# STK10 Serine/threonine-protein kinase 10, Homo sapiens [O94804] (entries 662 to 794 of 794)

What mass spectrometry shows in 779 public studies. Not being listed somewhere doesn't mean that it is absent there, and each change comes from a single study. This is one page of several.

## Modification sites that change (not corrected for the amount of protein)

• S13 phosphorylation (O94804): human DLD-1 cells; 10% serum (10 min) vs untreated: 2× higher (n=4)
• S13 phosphorylation (O94804): mononuclear cells from acute myeloid leukemia patient blood, snap-frozen; overnight delay vs direct processing, both snap-frozen: 6.6× higher (n=2)
• S13 phosphorylation (O94804): human ML-1 cells; 10% serum (10 min) vs untreated: 1.5× higher (n=4)
• S13 phosphorylation (O94804): human OVCAR5 ovarian cancer cells; cisplatin for 24 h vs untreated, V5 control cells: 2.2× lower (n=4)
• S13 phosphorylation (O94804): human retinal pigment epithelial cells; USP7 inhibitor (2 h) vs untreated: 1.9× higher (n=3)
• S13 phosphorylation (O94804): human retinal pigment epithelial cells; USP7 inhibitor (4 h) vs untreated: 1.9× higher (n=2)
• S13 phosphorylation (O94804): human retinal pigment epithelial cells; okadaic acid vs untreated: 2.1× higher (n=3)
• S13 phosphorylation (O94804): human skin-derived mast cells cultured from skin; SCF (8 min) vs untreated: 3.6× higher (n=3)
• S13 phosphorylation (O94804): human SW-480 colorectal adenocarcinoma cells; LB-100 (4 µM, 12 h) vs untreated: 2.5× higher (n=4)
• S13 phosphorylation (O94804): human T24 bladder cancer cells; hypoxia and glucose deprivation vs normoxia and glucose-replete: 2.8× lower (n=3)
• S13 phosphorylation (O94804): CMAS knockout THP-1 macrophages stimulated with LPS; lipid-tethered Siglec-9 glycopolypeptide vs vehicle, both with LPS for 5 min: 1.5× lower (n=3)
• S20 phosphorylation (O94804): human 59M ovarian cancer cells; CT45 siRNA vs control siRNA, carboplatin: 2.7× lower (n=4)
• S20 phosphorylation (O94804): human NCI-H358 lung cancer cells; MRTX1257 (24 h) vs DMSO: 1.5× lower (n=4)
• S20 phosphorylation (O94804): human HCT116 cells; Salmonella infection (30 min) vs uninfected: 2.2× higher (n=3)
• S20 phosphorylation (O94804): human HCT116 cells; Salmonella infection (2 h) vs uninfected: 1.6× higher (n=3)
• S20 phosphorylation (O94804): primary human monocyte-derived macrophages differentiated in vitro from blood CD14+ monocytes; M2a (M-CSF, then IL-4 and IL-13) vs M1 (GM-CSF, then LPS and IFN-γ): 6.5× higher (n=4)
• S20 phosphorylation (O94804): human OVCAR-8 ovarian cancer cells; brigatinib (2.5 µM, 24 h) vs untreated: 1.6× lower (n=3)
• S20 phosphorylation (O94804): differentiated human SGBS adipocytes at day 12; 2 µM rosiglitazone vs solvent control: 2.3× lower (n=4)
• S20 phosphorylation (O94804): differentiated human SGBS adipocytes at day 12 vs human SGBS preadipocytes; differentiated adipocytes (solvent) vs preadipocytes: quantified only in solvent (n=4)
• S20 phosphorylation (O94804): human skin-derived mast cells cultured from skin; SCF (8 min) vs untreated: 2.1× higher (n=3)
• S20 phosphorylation (O94804): human skin-derived mast cells cultured from skin; SCF (30 min) vs untreated: 2.7× higher (n=3)
• S20 phosphorylation (O94804): human skin-derived mast cells cultured from foreskin tissue; SCF (8 min) vs untreated: 2.1× higher (n=3)
• S20 phosphorylation (O94804): human skin-derived mast cells cultured from foreskin tissue; SCF (30 min) vs untreated: 2.7× higher (n=3)
• S20 phosphorylation (O94804): human pluripotent stem cells differentiating into cerebral organoids; 8 days vs 0 min of differentiation: 1.9× higher (n=4)
• S417 phosphorylation (O94804): human BL-2 Burkitt lymphoma cells; 30 min anti-IgM stimulation vs unstimulated, both with DMSO solvent: 1.5× higher (n=2)
• S417 phosphorylation (O94804): human cardiac myocytes (HCM) in culture; 10% serum (10 min) vs untreated: 1.6× higher (n=4)
• S417 phosphorylation (O94804): human PANC-1 pancreatic carcinoma cells; vvDD-IL2 vaccinia virus infection vs mock: 2.1× higher (n=4)
• S417 phosphorylation (O94804): human RC-K8 lymphoma cell clones; ZNF217 knockout vs wild type: 2.8× higher (n=4)
• S438 phosphorylation (O94804): human 59M ovarian cancer cells; CT45 siRNA vs control siRNA, untreated: 1.6× lower (n=4)
• S438 phosphorylation (O94804): human BE(2)-C MYCN-amplified neuroblastoma cells; MitoQ vs untreated: 3.2× lower (n=3)
• S438 phosphorylation (O94804): human BE(2)-C MYCN-amplified neuroblastoma cells; vincristine vs untreated: 1.9× lower (n=3)
• S438 phosphorylation (O94804): washed blood platelets from healthy adult volunteers; CRP-XL (10 µg/ml, 5 min) vs resting: 1.7× lower (n=5)
• S438 phosphorylation (O94804): human HaCaT cells; 10% serum (10 min) vs untreated: 2.6× lower (n=4)
• S438 phosphorylation (O94804): human HCT116 cells; Salmonella infection (30 min) vs uninfected: 1.9× lower (n=3)
• S438 phosphorylation (O94804): human HCT116 cells; Salmonella infection for 2 h vs 30 min: 1.8× higher (n=3)
• S438 phosphorylation (O94804): human HEK293 cells; 14H SGK inhibitor vs DMSO, both with IGF1: 1.6× lower (n=3)
• S438 phosphorylation (O94804): human MDA-MB-231 breast cancer cells; 500 nM HSND80 (4 h) vs DMSO: 2.1× lower (n=4)
• S438 phosphorylation (O94804): human MDA-MB-231 breast cancer cells; 500 nM HSND80 (24 h) vs DMSO: 2× lower (n=4)
• S438 phosphorylation (O94804): human retinal pigment epithelial cells; USP7 inhibitor (2 h) vs untreated: 1.9× lower (n=3)
• S438 phosphorylation (O94804): human retinal pigment epithelial cells; USP7 inhibitor (4 h) vs untreated: 1.9× lower (n=2)
• S438 phosphorylation (O94804): human retinal pigment epithelial cells; okadaic acid vs untreated: 1.3× lower (n=3)
• S438 phosphorylation (O94804): differentiated human SGBS adipocytes at day 12 vs human SGBS preadipocytes; differentiated adipocytes (solvent) vs preadipocytes: 1.7× lower (n=4)
• S438 phosphorylation (O94804): human skin-derived mast cells cultured from skin; SCF (8 min) vs untreated: 2.5× lower (n=3)
• S438 phosphorylation (O94804): human skin-derived mast cells cultured from skin; SCF (30 min) vs untreated: 4.1× lower (n=3)
• S438 phosphorylation (O94804): human skin-derived mast cells cultured from foreskin tissue; SCF (8 min) vs untreated: 2.5× lower (n=3)
• S438 phosphorylation (O94804): human skin-derived mast cells cultured from foreskin tissue; SCF (30 min) vs untreated: 4.1× lower (n=3)
• S444 phosphorylation (O94804): washed blood platelets from healthy adult volunteers; CRP-XL (10 µg/ml, 5 min) vs resting: 4× higher (n=5)
• S448 phosphorylation (O94804): human BL-2 Burkitt lymphoma cells; 30 min anti-IgM stimulation vs unstimulated, both with DMSO solvent: 2.4× higher (n=2)
• S448 phosphorylation (O94804): differentiated human SGBS adipocytes at day 12; 2 µM rosiglitazone vs solvent control: 1.5× lower (n=4)
• S448 and/or S454 phosphorylation (O94804): human retinal pigment epithelial cells; USP7 inhibitor (2 h) vs untreated: 1.7× lower (n=3)
• S448 and/or S454 phosphorylation (O94804): human retinal pigment epithelial cells; USP7 inhibitor (4 h) vs untreated: 1.6× lower (n=2)
• S448 and/or S454 phosphorylation (O94804): human retinal pigment epithelial cells; okadaic acid vs untreated: 2.1× higher (n=3)
• S450 phosphorylation (O94804): human BL-2 Burkitt lymphoma cells; 30 min anti-IgM stimulation vs unstimulated, both with DMSO solvent: 2.7× lower (n=2)
• S450 phosphorylation (O94804): human NCI-H358 lung cancer cells; MRTX1257 (24 h) vs DMSO: 1.5× lower (n=4)
• S450 phosphorylation (O94804): human NCI-H358 lung cancer cells; MRTX1257 (72 h) vs DMSO: 1.6× lower (n=4)
• S450 phosphorylation (O94804): human HaCaT cells; 10% serum (10 min) vs untreated: 2.3× lower (n=4)
• S450 phosphorylation (O94804): human HCT116 cells; Salmonella infection (30 min) vs uninfected: 1.6× higher (n=3)
• S450 phosphorylation (O94804): human OVCAR5 ovarian cancer cells; cisplatin for 24 h vs untreated, V5 control cells: 2.9× higher (n=4)
• S450 phosphorylation (O94804): human OVCAR5 ovarian cancer cells; cisplatin for 24 h vs untreated, V5-CT45 cells: 2.6× higher (n=4)
• S450 phosphorylation (O94804): human U251 glioblastoma cells; 10 µM L41 (72 h) vs untreated: 2.1× lower (n=4)
• S454 phosphorylation (O94804): human 5637 bladder cancer cells; hypoxia and glucose deprivation vs normoxia and glucose-replete: 3.6× higher (n=3)
• S454 phosphorylation (O94804): human BL-2 Burkitt lymphoma cells; 30 min anti-IgM stimulation vs unstimulated, both with DMSO solvent: 2.1× lower (n=2)
• S454 phosphorylation (O94804): human NCI-H358 lung cancer cells; MRTX1257 (72 h) vs DMSO: 1.4× lower (n=4)
• S454 phosphorylation (O94804): human HaCaT cells; 10% serum (10 min) vs untreated: 2.3× lower (n=4)
• S454 phosphorylation (O94804): human HCT116 cells; Salmonella infection (30 min) vs uninfected: 3.9× higher (n=3)
• S454 phosphorylation (O94804): human HCT116 cells; Salmonella infection (2 h) vs uninfected: 2.2× higher (n=3)
• S454 phosphorylation (O94804): human HCT116 cells; Salmonella infection for 2 h vs 30 min: 1.9× lower (n=3)
• S454 phosphorylation (O94804): human foreskin fibroblast HFF-1 cells; monkeypox virus infection (24 h) vs mock: 1.7× lower (n=5)
• S454 phosphorylation (O94804): human MIA PaCa-2 pancreatic cancer cells; MRTX1257 (24 h) vs DMSO: 1.5× higher (n=4)
• S454 phosphorylation (O94804): human OVCAR5 ovarian cancer cells; cisplatin for 24 h vs untreated, V5 control cells: 2.6× higher (n=4)
• S454 phosphorylation (O94804): human OVCAR5 ovarian cancer cells; cisplatin for 24 h vs untreated, V5-CT45 cells: 4.1× higher (n=4)
• S454 phosphorylation (O94804): differentiated human SGBS adipocytes at day 12; 2 µM rosiglitazone vs solvent control: 1.5× lower (n=4)
• S454 phosphorylation (O94804): human skin-derived mast cells cultured from skin; SCF (8 min) vs untreated: 3.1× higher (n=3)
• S454 phosphorylation (O94804): human pluripotent stem cells differentiating into cerebral organoids; 4 days vs 0 min of differentiation: 1.4× higher (n=4)
• S454 phosphorylation (O94804): human pluripotent stem cells differentiating into cerebral organoids; 8 days vs 0 min of differentiation: 1.5× higher (n=4)
• S455 phosphorylation (O94804): washed blood platelets from healthy adult volunteers; CRP-XL (10 µg/ml, 5 min) vs resting: 2.9× higher (n=5)
• S455 phosphorylation (O94804): human HCT116 cells; Salmonella infection (30 min) vs uninfected: 1.7× higher (n=3)
• S455 phosphorylation (O94804): human OVCAR5 ovarian cancer cells; cisplatin for 24 h vs untreated, V5-CT45 cells: 4× higher (n=4)
• S485 phosphorylation (O94804): human HaCaT cells; 10% serum (10 min) vs untreated: 2.7× lower (n=4)
• S514 phosphorylation (O94804): human HaCaT cells; 10% serum (10 min) vs untreated: 4.3× higher (n=4)
• S514 phosphorylation (O94804): human HCT116 cells; Salmonella infection (30 min) vs uninfected: 2× lower (n=3)
• S514 phosphorylation (O94804): human PANC-1 pancreatic carcinoma cells; vvDD-IL2 vaccinia virus infection vs mock: 1.5× higher (n=4)
• S514 phosphorylation (O94804): human RPE1 epithelial cells; DYRK1B-SFB overexpression (doxycycline, 36 h) vs DYRK1B control line: 3.3× higher (n=2)
• S514 phosphorylation (O94804): differentiated human SGBS adipocytes at day 12; 2 µM rosiglitazone vs solvent control: 1.7× lower (n=4)
• S514 phosphorylation (O94804): human SW-480 colorectal adenocarcinoma cells; LB-100 (4 µM, 12 h) vs untreated: quantified only in LB-100 (n=4)
• S964 phosphorylation (O94804): human RPE-1 retinal pigment epithelial cells; DYRK1A(WT)-SFB overexpression vs parental: 1.8× higher (n=4)
• S964 phosphorylation (O94804): human RPE-1 retinal pigment epithelial cells; kinase-dead DYRK1A(K188R)-SFB vs wild-type DYRK1A-SFB overexpression: 1.6× lower (n=4)
• T14 phosphorylation (O94804): human BL-2 Burkitt lymphoma cells; 30 min anti-IgM stimulation vs unstimulated, both with DMSO solvent: 2.1× higher (n=2)
• T14 phosphorylation (O94804): mononuclear cells from acute myeloid leukemia patient blood, snap-frozen; overnight delay vs direct processing, both snap-frozen: 9.5× higher (n=2)
• T14 phosphorylation (O94804): human ML-1 cells; 10% serum (10 min) vs untreated: 2.6× higher (n=4)
• T14 phosphorylation (O94804): human OVCAR5 ovarian cancer cells; cisplatin for 24 h vs untreated, V5 control cells: 1.9× lower (n=4)
• T185 phosphorylation (O94804): human Jurkat T cells; activation for 6 h vs unstimulated: 3.7× lower (n=3)
• T185 phosphorylation (O94804): CMAS knockout THP-1 macrophages stimulated with LPS; lipid-tethered Siglec-9 glycopolypeptide vs vehicle, both with LPS for 5 min: 1.5× lower (n=3)
• T459 phosphorylation (O94804): human BL-2 Burkitt lymphoma cells; 30 min anti-IgM stimulation vs unstimulated, both with DMSO solvent: 2.2× lower (n=2)
• T952 phosphorylation (O94804): human 5637 bladder cancer cells; hypoxia and glucose deprivation vs normoxia and glucose-replete: 3.1× lower (n=3)
• T952 phosphorylation (O94804): human 59M ovarian cancer cells; CT45 siRNA vs control siRNA, untreated: 2.4× lower (n=4)
• T952 phosphorylation (O94804): human BL-2 Burkitt lymphoma cells; 30 min anti-IgM stimulation vs unstimulated, both with DMSO solvent: 1.9× higher (n=2)
• T952 phosphorylation (O94804): washed blood platelets from healthy adult volunteers; CRP-XL (10 µg/ml, 5 min) vs resting: 2× higher (n=5)
• T952 phosphorylation (O94804): human BT-474 cells; 10% serum (10 min) vs untreated: 2.1× higher (n=4)
• T952 phosphorylation (O94804): human cardiac myocytes (HCM) in culture; 10% serum (10 min) vs untreated: 1.5× higher (n=4)
• T952 phosphorylation (O94804): human coronary artery endothelial cells in culture; VEGFA (5 min) vs untreated: 5.1× higher (n=4)
• T952 phosphorylation (O94804): human D425 medulloblastoma cells; bFGF (50 ng/ml, 5 min) vs PBS, both with DMSO pretreatment: 1.9× higher (n=3)
• T952 phosphorylation (O94804): human D425 medulloblastoma cells; bFGF (50 ng/ml, 5 min) vs PBS, both with Prostetin pretreatment: 2.1× higher (n=3)
• T952 phosphorylation (O94804): human DLD-1 cells; 10% serum (10 min) vs untreated: 1.8× higher (n=4)
• T952 phosphorylation (O94804): human NCI-H358 lung cancer cells; MRTX1257 (24 h) vs DMSO: 2.2× lower (n=4)
• T952 phosphorylation (O94804): human NCI-H358 lung cancer cells; MRTX1257 (72 h) vs DMSO: 1.9× lower (n=4)
• T952 phosphorylation (O94804): human HaCaT cells; 10% serum (10 min) vs untreated: 2.9× higher (n=4)
• T952 phosphorylation (O94804): human HepG2 cells; 10% serum (10 min) vs untreated: 2.2× higher (n=4)
• T952 phosphorylation (O94804): human foreskin fibroblast HFF-1 cells; monkeypox virus infection (24 h) vs mock: 2.2× higher (n=5)
• T952 phosphorylation (O94804): human MCF-7 breast cancer cells; FGF4 (1 h) vs untreated: 3.2× higher (n=3)
• T952 phosphorylation (O94804): human MIA PaCa-2 pancreatic cancer cells; MRTX1257 (24 h) vs DMSO: 1.7× lower (n=4)
• T952 phosphorylation (O94804): human MIA PaCa-2 cells; 10% serum (10 min) vs untreated: 1.5× higher (n=4)
• T952 phosphorylation (O94804): human ML-1 cells; 10% serum (10 min) vs untreated: 2.8× higher (n=4)
• T952 phosphorylation (O94804): human MM.1S multiple myeloma cells; 18 nM carfilzomib (24 h) vs DMSO: 3.8× higher (n=3)
• T952 phosphorylation (O94804): human OVCAR-8 ovarian cancer cells; brigatinib (2.5 µM, 24 h) vs untreated: 2.1× lower (n=3)
• T952 phosphorylation (O94804): human retinal pigment epithelial cells; USP7 inhibitor (2 h) vs untreated: 1.3× higher (n=3)
• T952 phosphorylation (O94804): human retinal pigment epithelial cells; okadaic acid vs untreated: 2.1× higher (n=3)
• T952 phosphorylation (O94804): human RPE1 epithelial cells; DYRK1B-SFB overexpression (doxycycline, 36 h) vs DYRK1B control line: 1.4× lower (n=2)
• T952 phosphorylation (O94804): human skin-derived mast cells cultured from skin; SCF (8 min) vs untreated: 11× higher (n=3)
• T952 phosphorylation (O94804): human skin-derived mast cells cultured from skin; SCF (30 min) vs untreated: 11× higher (n=3)
• T952 phosphorylation (O94804): human skin-derived mast cells cultured from foreskin tissue; SCF (8 min) vs untreated: 11× higher (n=3)
• T952 phosphorylation (O94804): human skin-derived mast cells cultured from foreskin tissue; SCF (30 min) vs untreated: 11× higher (n=3)
• T952 phosphorylation (O94804): human pluripotent stem cells differentiating into cerebral organoids; 1 day vs 0 min of differentiation: 1.7× lower (n=4)
• T952 phosphorylation (O94804): human pluripotent stem cells differentiating into cerebral organoids; 4 days vs 0 min of differentiation: 2.2× lower (n=4)
• T952 phosphorylation (O94804): human pluripotent stem cells differentiating into cerebral organoids; 8 days vs 0 min of differentiation: 1.6× lower (n=4)
• T952 phosphorylation (O94804): human SW-480 colorectal adenocarcinoma cells; LB-100 (4 µM, 12 h) vs untreated: 2.1× higher (n=4)
• T952 phosphorylation (O94804): human SW837 colorectal cancer cells; MRTX1257 (24 h) vs DMSO: 1.6× lower (n=4)
• T952 phosphorylation (O94804): human T24 bladder cancer cells; hypoxia and glucose deprivation vs normoxia and glucose-replete: 2.5× lower (n=3)
• T952 phosphorylation (O94804): CMAS knockout THP-1 macrophages stimulated with LPS; lipid-tethered Siglec-9 glycopolypeptide vs vehicle, both with LPS for 5 min: 1.9× higher (n=3)
• T952 phosphorylation (O94804): human U251 glioblastoma cells; 10 µM L41 (72 h) vs untreated: 1.6× lower (n=4)
• T952 phosphorylation (O94804): human U251 glioblastoma cells; 10 µM ALGERNON (72 h) vs untreated: 1.5× higher (n=4)
• T952 phosphorylation (O94804): human WM239a melanoma cells stably expressing BRAF V600E; trametinib (1 µM, 2 h) vs DMSO: 5× lower (n=4)
• Y962 phosphotyrosine (O94804): human TMD8 lymphoma cells expressing BTK; BTK L528W vs wild-type BTK, both DMSO-treated: 1.5× lower (n=2)